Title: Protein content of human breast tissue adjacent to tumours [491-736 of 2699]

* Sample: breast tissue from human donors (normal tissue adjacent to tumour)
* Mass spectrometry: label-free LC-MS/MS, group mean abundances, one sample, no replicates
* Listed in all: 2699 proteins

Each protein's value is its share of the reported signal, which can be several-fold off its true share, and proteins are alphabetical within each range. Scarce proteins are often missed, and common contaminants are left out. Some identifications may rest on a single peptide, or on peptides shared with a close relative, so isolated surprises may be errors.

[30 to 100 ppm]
* A0A087WV05 (c-Myc-binding protein)
* A0A0J9YY99 (Ig-like domain-containing protein)
* A0A2R8Y3M9 (Complement factor I)
* ABHD5 (1-acylglycerol-3-phosphate O-acyltransferase ABHD5)
* ABRACL (Costars family protein ABRACL)
* ACTR2 (Actin-related protein 2)
* AEBP1 (Adipocyte enhancer-binding protein 1)
* AIFM1 (Apoptosis-inducing factor 1, mitochondrial)
* AK2 (Adenylate kinase 2, mitochondrial)
* AK4 (Adenylate kinase 4, mitochondrial)
* AKR1B1 (Aldo-keto reductase family 1 member B1)
* ALDH3A2 (Aldehyde dehydrogenase)
* ALDH4A1 (Delta-1-pyrroline-5-carboxylate dehydrogenase, mitochondrial)
* ALDH7A1 (aldehyde dehydrogenase (NAD(+)))
* AMBP (Protein AMBP)
* ANGPTL2 (Angiopoietin-related protein 2)
* ANP32B (Acidic leucine-rich nuclear phosphoprotein 32 family member B)
* ANXA3 (Annexin A3)
* ANXA7 (Annexin A7)
* APOC1 (Apolipoprotein C-I)
* ARF3 (ADP-ribosylation factor 3)
* ARPC2 (Actin-related protein 2/3 complex subunit 2)
* ARPC5 (Actin-related protein 2/3 complex subunit 5)
* ATIC (Bifunctional purine biosynthesis protein ATIC)
* ATP1A1 (Sodium/potassium-transporting ATPase subunit alpha-1)
* ATP5F1C (ATP synthase F(1) complex subunit gamma, mitochondrial)
* ATP5F1D (ATP synthase F(1) complex subunit delta, mitochondrial)
* ATP5ME (ATP synthase F(0) complex subunit e, mitochondrial)
* ATP5PF (ATP synthase peripheral stalk subunit F6, mitochondrial)
* BLVRA (Biliverdin reductase A)
* C1QC (Complement C1q subcomponent subunit C)
* C1S (Complement C1s subcomponent)
* C5 (Complement C5)
* C8A (Complement C8 alpha chain)
* C9 (Complement component C9)
* CA3 (Carbonic anhydrase 3)
* CALB2 (Calretinin)
* CAPG (Macrophage-capping protein)
* CAPN1 (Calpain-1 catalytic subunit)
* CAPN2 (Calpain-2 catalytic subunit)
* CAPZA2 (F-actin-capping protein subunit alpha-2)
* CARHSP1 (Calcium-regulated heat-stable protein 1)
* CAST (Calpastatin)
* CAVIN2 (Caveolae-associated protein 2)
* CCT4 (T-complex protein 1 subunit delta)
* CCT5 (T-complex protein 1 subunit epsilon)
* CCT7 (T-complex protein 1 subunit eta)
* CCT8 (T-complex protein 1 subunit theta)
* CD14 (Monocyte differentiation antigen CD14)
* CD59 (CD59 glycoprotein)
* CD81 (CD81 molecule)
* CELSR3 (Cadherin EGF LAG seven-pass G-type receptor 3)
* CFD (Complement factor D)
* CHDH (Choline dehydrogenase, mitochondrial)
* CKAP4 (Cytoskeleton-associated protein 4)
* CLEC3B (Tetranectin)
* CLIC4 (Chloride intracellular channel protein 4)
* CMPK1 (UMP-CMP kinase)
* CNDP2 (Cytosolic non-specific dipeptidase)
* CNP (2',3'-cyclic-nucleotide 3'-phosphodiesterase)
* CNRIP1 (CB1 cannabinoid receptor-interacting protein 1)
* COL1A2 (Collagen alpha-2(I) chain)
* CORO1A (Coronin-1A)
* CORO1C (Coronin-1C)
* COX5A (Cytochrome c oxidase subunit 5A, mitochondrial)
* COX5B (Cytochrome c oxidase subunit 5B, mitochondrial)
* COX7A2 (Cytochrome c oxidase subunit 7A2)
* CRABP1 (Cellular retinoic acid-binding protein 1)
* CRYZ (Quinone oxidoreductase)
* CTSB (Cathepsin B)
* CYFIP1 (Cytoplasmic FMR1-interacting protein 1)
* DDX1 (ATP-dependent RNA helicase DDX1)
* DENND4B (DENN domain-containing protein 4B)
* DES (Desmin)
* DHRS7 (Dehydrogenase/reductase 7)
* DHX9 (ATP-dependent RNA helicase A)
* DNAJA1 (DnaJ homolog subfamily A member 1)
* DSTN (Destrin)
* DYNLL1 (Dynein light chain 1, cytoplasmic)
* DYNLT1 (Dynein light chain Tctex-type 1)
* ECI1 (Enoyl-CoA delta isomerase 1, mitochondrial)
* EHD4 (EH domain-containing protein 4)
* EIF3D (Eukaryotic translation initiation factor 3 subunit D)
* EIF3L (Eukaryotic translation initiation factor 3 subunit L)
* EIF4H (Eukaryotic translation initiation factor 4H)
* ERP29 (Endoplasmic reticulum resident protein 29)
* EZR (Ezrin)
* FARP1 (FERM, ARH/RhoGEF and pleckstrin domain protein 1)
* FH (Fumarate hydratase, mitochondrial)
* FOXK1 (Forkhead box protein K1)
* FUBP1 (Far upstream element binding protein 1)
* GBP4 (Guanylate-binding protein 4)
* GET3 (ATPase GET3)
* GOT2 (Aspartate aminotransferase, mitochondrial)
* GRIPAP1 (GRIP1 associated protein 1)
* GSTK1 (Glutathione S-transferase kappa 1)
* GSTM2 (Glutathione S-transferase)
* GSTT1 (Glutathione S-transferase theta-1)
* GUSB (Beta-glucuronidase)
* H3BN98 (40S ribosomal protein S15a)
* HEBP2 (Heme-binding protein 2)
* HIBCH (3-hydroxyisobutyryl-CoA hydrolase, mitochondrial)
* HK1 (Hexokinase-1)
* HNRNPAB (Heterogeneous nuclear ribonucleoprotein A/B)
* HP1BP3 (Heterochromatin protein 1-binding protein 3)
* HSBP1 (Heat shock factor-binding protein 1)
* HSD17B10 (3-hydroxyacyl-CoA dehydrogenase type-2)
* HSDL2 (Hydroxysteroid dehydrogenase-like protein 2)
* HYOU1 (Hypoxia up-regulated 1)
* IARS2 (Isoleucine--tRNA ligase, mitochondrial)
* IGHA2 (Immunoglobulin heavy constant alpha 2)
* IGHV3-7 (Immunoglobulin heavy variable 3-7)
* IGHV4-34 (Immunoglobulin heavy variable 4-34)
* IGKV1-9 (Immunoglobulin kappa variable 1-9)
* IGKV2D-29 (Immunoglobulin kappa variable 2D-29)
* IGKV3-15 (Immunoglobulin kappa variable 3-15)
* IGKV3D-11 (Immunoglobulin kappa variable 3D-11)
* IGKV4-1 (Immunoglobulin kappa variable 4-1)
* IGLV1-47 (Immunoglobulin lambda variable 1-47)
* ILF3 (Interleukin enhancer-binding factor 3)
* ILK (Integrin-linked protein kinase)
* IMMT (MICOS complex subunit MIC60)
* IMPDH (Inosine-5'-monophosphate dehydrogenase)
* KCTD12 (BTB/POZ domain-containing protein KCTD12)
* KHSRP (KH-type splicing regulatory protein)
* LAMA4 (Laminin subunit alpha-4)
* LAMP2 (Lysosome-associated membrane glycoprotein 2)
* LAP3 (Cytosol aminopeptidase)
* LGALS3BP (Galectin-3-binding protein)
* LMAN2 (Vesicular integral-membrane protein VIP36)
* LRPPRC (Leucine rich pentatricopeptide repeat containing)
* LTA4H (Leukotriene A-4 hydrolase)
* LYZ (Lysozyme C)
* MGST1 (Microsomal glutathione S-transferase 1)
* MVP (Major vault protein)
* NACA (Nascent polypeptide-associated complex subunit alpha, muscle-specific form)
* NAMPT (Nicotinamide phosphoribosyltransferase)
* NDUFA9 (NADH dehydrogenase [ubiquinone] 1 alpha subcomplex subunit 9, mitochondrial)
* NDUFB4 (NADH dehydrogenase [ubiquinone] 1 beta subcomplex subunit 4)
* NDUFS1 (NADH-ubiquinone oxidoreductase 75 kDa subunit, mitochondrial)
* NDUFS3 (NADH dehydrogenase [ubiquinone] iron-sulfur protein 3, mitochondrial)
* NID1 (Nidogen-1)
* NNT (NAD(P) transhydrogenase, mitochondrial)
* NUTF2 (Nuclear transport factor 2)
* OAT (Ornithine aminotransferase, mitochondrial)
* OCIAD1 (OCIA domain-containing protein 1)
* OLFML3 (Olfactomedin-like protein 3)
* OTUB1 (Ubiquitin thioesterase OTUB1)
* PAFAH1B2 (Platelet-activating factor acetylhydrolase IB subunit alpha2)
* PARP1 (Poly [ADP-ribose] polymerase 1)
* PC (Pyruvate carboxylase, mitochondrial)
* PCBP1 (Poly(rC)-binding protein 1)
* PDCD6IP (Programmed cell death 6-interacting protein)
* PDHB (Pyruvate dehydrogenase E1 component subunit beta, mitochondrial)
* PDLIM1 (PDZ and LIM domain protein 1)
* PDS5B (Sister chromatid cohesion protein PDS5 homolog B)
* PFDN5 (Prefoldin subunit 5)
* PHETA1 (Sesquipedalian-1)
* PLS3 (Plastin-3)
* PNP (Purine nucleoside phosphorylase)
* PRKACA (cAMP-dependent protein kinase)
* PRKAR2B (cAMP-dependent protein kinase type II-beta regulatory subunit)
* PRKDC (DNA-dependent protein kinase catalytic subunit)
* PRPF8 (Pre-mRNA-processing-splicing factor 8)
* PRXL2A (Peroxiredoxin-like 2A)
* PSIP1 (PC4 and SFRS1-interacting protein)
* PSMA1 (Proteasome subunit alpha type-1)
* PSMA4 (Proteasome subunit alpha type-4)
* PSMA5 (Proteasome subunit alpha type-5)
* PSMA6 (Proteasome subunit alpha type)
* PSMB1 (Proteasome subunit beta type-1)
* PSMC1 (26S proteasome regulatory subunit 4)
* PSME2 (Proteasome activator subunit 2)
* PTPA (Serine/threonine-protein phosphatase 2A activator)
* RAB10 (Ras-related protein Rab-10)
* RAB1B (Ras-related protein Rab-1B)
* RAB2A (Ras-related protein Rab-2A)
* RAB5C (Ras-related protein Rab-5C)
* RAD23B (UV excision repair protein RAD23 homolog B)
* RALB (Ras-related protein Ral-B)
* RCN1 (Reticulocalbin-1)
* RCN3 (Reticulocalbin-3)
* REPIN1 (Replication initiator 1)
* RETSAT (All-trans-retinol 13,14-reductase)
* RPA1 (Replication protein A 70 kDa DNA-binding subunit)
* RPL10 (Large ribosomal subunit protein uL16)
* RPL11 (Large ribosomal subunit protein uL5)
* RPL12 (Large ribosomal subunit protein uL11)
* RPL14 (Large ribosomal subunit protein eL14)
* RPL18A (Large ribosomal subunit protein eL20)
* RPL24 (Large ribosomal subunit protein eL24)
* RPL27 (Large ribosomal subunit protein eL27)
* RPL30 (Large ribosomal subunit protein eL30)
* RPL34 (Large ribosomal subunit protein eL34)
* RPL4 (Large ribosomal subunit protein uL4)
* RPL9 (Large ribosomal subunit protein uL6)
* RPLP0 (Large ribosomal subunit protein uL10)
* RPS19 (Small ribosomal subunit protein eS19)
* RPS4X (Small ribosomal subunit protein eS4, X isoform)
* RPS5 (Ribosomal protein S5)
* RPS7 (Small ribosomal subunit protein eS7)
* RPS9 (Small ribosomal subunit protein uS4)
* RPSA (40S ribosomal protein SA)
* RRAS (Ras-related protein R-Ras)
* RUVBL1 (RuvB-like 1)
* S100A13 (Protein S100-A13)
* SAR1A (Small COPII coat GTPase SAR1A)
* SARS1 (serine--tRNA ligase)
* SCP2 (Sterol carrier protein 2)
* SCPEP1 (Retinoid-inducible serine carboxypeptidase)
* SDHB (Succinate dehydrogenase [ubiquinone] iron-sulfur subunit, mitochondrial)
* SEC11A (Signal peptidase complex catalytic subunit SEC11A)
* SEPTIN11 (Septin)
* SEPTIN2 (Septin-2)
* SERPINA6 (Corticosteroid-binding globulin)
* SET (SET nuclear proto-oncogene)
* SF3A1 (Splicing factor 3A subunit 1)
* SF3B3 (Splicing factor 3B subunit 3)
* SH3BGRL3 (SH3 domain-binding glutamic acid-rich-like protein 3)
* SH3GLB2 (SH3 domain containing GRB2 like, endophilin B2)
* SLC25A24 (Mitochondrial adenyl nucleotide antiporter SLC25A24)
* SNRPB (Small nuclear ribonucleoprotein-associated proteins B and B')
* SNRPD3 (Small nuclear ribonucleoprotein Sm D3)
* SNRPE (Small nuclear ribonucleoprotein E)
* SNTB2 (Beta-2-syntrophin)
* SORBS1 (Sorbin and SH3 domain-containing protein 1)
* SPR (Sepiapterin reductase)
* SQOR (Sulfide:quinone oxidoreductase, mitochondrial)
* SRSF7 (Serine/arginine-rich splicing factor 7)
* SSB (Lupus La protein)
* SUB1 (Activated RNA polymerase II transcriptional coactivator p15)
* SUCLA2 (Succinate--CoA ligase)
* SUCLG2 (Succinate--CoA ligase [GDP-forming] subunit beta, mitochondrial)
* SYPL1 (Synaptophysin like 1)
* TFG (Trafficking from ER to golgi regulator)
* TGFB1I1 (Transforming growth factor beta-1-induced transcript 1 protein)
* TMEM198 (Transmembrane protein 198)
* TMEM43 (Transmembrane protein 43)
* TMF1 (TATA element modulatory factor)
* TPD52 (Tumor protein D52)
* TPM3 (Tropomyosin 3)
* TWF2 (Twinfilin-2)
* UBE2D3 (Ubiquitin conjugating enzyme E2 D3)
* VAPA (Vesicle-associated membrane protein-associated protein A)
* VTN (Vitronectin)
* ZEB1 (Zinc finger E-box-binding homeobox 1)